Tspan31 Tetraspanin-31 in Mus musculus [Q9CQ88]

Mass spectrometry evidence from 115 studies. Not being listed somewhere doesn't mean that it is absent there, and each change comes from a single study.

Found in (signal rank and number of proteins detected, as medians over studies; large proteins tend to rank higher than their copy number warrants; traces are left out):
* spinal cord macrophages  #1300 of 8400 (1 study)
* pancreatic cancer organoids  #1200 of 5100 (1 study)
* hepatoma cells  #2100 of 8600 (1 study)
* pancreatic cancer cells  #2100 of 7100 (1 study)
* GT1-7 cells  #1600 of 3700 (1 study)
* intestinal epithelial cells  #2300 of 7300 (1 study)
* spinal cord stem cell cultures  #2400 of 7700 (1 study)
* cancer-associated fibroblasts  #2100 of 5500 (1 study)
* intestine  #2800 of 7800 (2 studies, 2400 to 3200)
* brain endothelial cells  #1800 of 3000 (1 study)
* MPC3 cells  #1700 of 2500 (1 study)
* CD8+ T cells  #3000 of 7700 (3 studies, 2400 to 3900)
* peritoneal macrophages  #2800 of 6800 (1 study)
* stomach  #3100 of 8000 (2 studies, 2600 to 3700)
* embryonic fibroblasts  #2900 of 6800 (11 studies, middle half 1900 to 3700)
* Neuro-2a cells  #2200 of 3500 (1 study)
* liver  #2900 of 5700 (27 studies, middle half 2200 to 3400)
* calvarial osteoblasts  #2700 of 4800 (1 study)
* primary myoblasts  #2500 of 4100 (1 study)
* pancreas  #3500 of 7900 (1 study)
* pancreatic islets  #3300 of 7000 (2 studies, 2700 to 4000)
* thoracic aorta  #3600 of 7900 (1 study)
* MIN6 cells  #3800 of 8300 (1 study)
* MutuDC cells  #3000 of 5200 (1 study)
* ovary  #3800 of 7900 (1 study)
* bEnd.3 cells  #3100 of 5300 (2 studies, 2600 to 3700)
* mast cells  #3500 of 6600 (1 study)
* lung  #3700 of 7100 (4 studies, 2900 to 4300)
* BV-2 cells  #4000 of 8100 (1 study)
* splenic red pulp macrophages  #3600 of 6400 (1 study)
* colon epithelial cells  #3100 of 4700 (1 study)
* microglia  #3900 of 7400 (3 studies, 1300 to 6100)
* small intestine epithelium  #3300 of 4900 (1 study)
* cytotoxic T cells  #3700 of 6300 (2 studies, 3300 to 4100)
* IMG microglial cells  #4200 of 7700 (2 studies, 3800 to 4600)
* heart  #3600 of 5800 (2 studies, 3000 to 4200)
* embryonic stem cells  #3600 of 5700 (3 studies, 1800 to 3700)
* bone marrow-derived macrophages  #3800 of 6300 (2 studies, 3500 to 4100)
* spleen  #4400 of 7900 (2 studies, 4100 to 4600)
* C2C12 cells  #3900 of 6100 (2 studies, 3000 to 4800)
* colon epithelium (Mus musculus with Citrobacter rodentium)  #4000 of 6300 (1 study)
* NIH-3T3 cells  #4300 of 6800 (1 study)
* dorsal root ganglion  #4900 of 8800 (2 studies, 4800 to 5000)
* tenocytes  #4100 of 6200 (1 study)
* NSC-34 cells  #4300 of 6300 (1 study)
* posterior presomitic mesoderm  #4600 of 7400 (1 study)
* fibroblasts  #4900 of 7900 (1 study)
* somites  #4900 of 7500 (1 study)
* gonadal white adipocytes  #5000 of 7600 (1 study)
* colon  #5400 of 8800 (1 study)
* anterior presomitic mesoderm  #5000 of 7500 (1 study)
* T cells  #5200 of 7400 (1 study)
* B cells  #5200 of 7500 (1 study)
* blood progenitor cells  #5700 of 8300 (1 study)
* primary neurons  #6200 of 9200 (1 study)

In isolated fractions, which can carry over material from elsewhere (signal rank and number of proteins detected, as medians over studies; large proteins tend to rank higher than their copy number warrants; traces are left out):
* embryonic fibroblasts, cell surface  #52 of 570 (1 study)
* M1 myeloid leukemia cells, cell surface  #160 of 990 (1 study)
* brain, extracellular vesicles  #600 of 3700 (1 study)
* bone marrow-derived dendritic cells, phagosomes  #530 of 2300 (1 study)
* bone marrow, membranes  #1800 of 8900 (1 study)

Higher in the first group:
* TLR9 ligand added vs none, in wild-type B cells stimulated with anti-IgM and anti-CD40 [splenic CD23+ B cells from mice, purified and stimulated in vitro]: 1.5x (n=4)
* TLR9 ligand added vs none, in Rock1 knockout B cells stimulated with anti-IgM and anti-CD40 [splenic CD23+ B cells from mice, purified and stimulated in vitro]: 1.6x (n=4)
* FOXK1 overexpression vs empty vector, both activated with CD3/CD28 for 24 h [primary CD4+ T cells from mice transduced with a Foxk1 vector vs primary CD4+ T cells from mice transduced with an empty vector]: 1.6x (n=4)
* FOXK1 overexpression vs empty vector, both activated with CD3/CD28 for 48 h [primary CD4+ T cells from mice transduced with a Foxk1 vector vs primary CD4+ T cells from mice transduced with an empty vector]: 1.5x (n=4)
* CD3/CD28 activation for 24 h vs non-stimulated, empty vector [primary CD4+ T cells from mice transduced with an empty vector]: 1.8x (n=4)
* CD3/CD28 activation for 48 h vs non-stimulated, empty vector [primary CD4+ T cells from mice transduced with an empty vector]: 3.3x (n=4)
* CD3/CD28 stimulation for 48 h vs not stimulated, Foxk1 knockout [CD8+ T cells from wild-type mice]: 5.1x (n=4)
* LB100 vs control shRNA without drug, both after 3 h telomere uncapping at 37 °C [TRF2ts Trf2-/-;p53-/- mouse embryonic fibroblasts]: 1.5x (n=3)
* high-fat diet-induced obesity vs chow-fed control [inguinal white adipose tissue of adult male C57BL/6J mice]: 1.6x (n=5)
* HPRT1 DsiRNA lipid nanoparticles vs no lipid nanoparticles, wild type [liver of mice]: 1.6x (n=3)
* high-fat diet with ethanol in drinking water vs untreated [peptidisc membrane protein library from liver of mice]: quantified only in Liver HFD+ethanol (n=3)
* IL-4 and IL-33 vs untreated [cultured primary mouse mast cells]: 1.9x (n=4)
* IgE, IL-4 and IL-33 vs untreated [cultured primary mouse mast cells]: 2.9x (n=4)
* LPS vs untreated, in ROSA control knockout cells [RAW264.7-Dox-Cas9 mouse macrophage cells with Cas9 induced by doxycycline]: 1.9x (n=3)

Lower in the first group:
* anti-CD40 (40 h) vs naive [B cells purified from lymph nodes of adult C57BL/6 mice]: 2x (n=3)
* anti-IgM (40 h) vs naive [B cells purified from lymph nodes of adult C57BL/6 mice]: 2.1x (n=3)
* anti-IgM + anti-CD40 (40 h) vs naive [B cells purified from lymph nodes of adult C57BL/6 mice]: 2.2x (n=3)
* Acly shRNA knockdown vs control [mouse C3H10T1/2 cells]: 1.8x (n=3)
* day 3 vs day 0 of reprogramming, CYLD-deficient [mouse embryonic fibroblasts and early iPSC colonies during reprogramming with Yamanaka factors]: 1.5x (n=3)
* medium from Atg7 knockout adipocytes vs medium from wild type adipocytes, both on high-fat diet [medium conditioned for 24 h by gonadal white adipose tissue adipocytes from high-fat-diet-fed mice]: 1.7x (n=4)
* NPLC0393 vs no NPLC0393, both with CCl4 [liver of male C57BL/6 mice]: 1.5x (n=3)
* hepatocyte-specific Atg7 knockout vs control [cytoplasmic fraction of livers from 3-month-old C57BL/6 mice]: 2.8x
* cerulein-induced acute pancreatitis vs sham [pancreas of mice]: 1.5x (n=6)
* 24 h 2D culture of primary hepatocytes vs whole liver [primary hepatocytes isolated from liver of adult male C57BL/6NTac mice and 2D-cultured vs liver of adult male C57BL/6NTac mice]: 2.8x (n=8)

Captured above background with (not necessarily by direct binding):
* ATG7(1) pull-down vs empty vector pull-down [anti-FLAG pull-downs from Atg7 knockout mouse embryonic fibroblasts]: 2.2x (n=3)
* LysoTag (L+) lysosome IP vs control (L-) IP [lysosome immunoprecipitates from liver of adult mice]: 36x (n=3)

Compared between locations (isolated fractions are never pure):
* brain capillary fraction vs whole brain lysate [Mus musculus]: 5.6x higher (n=4)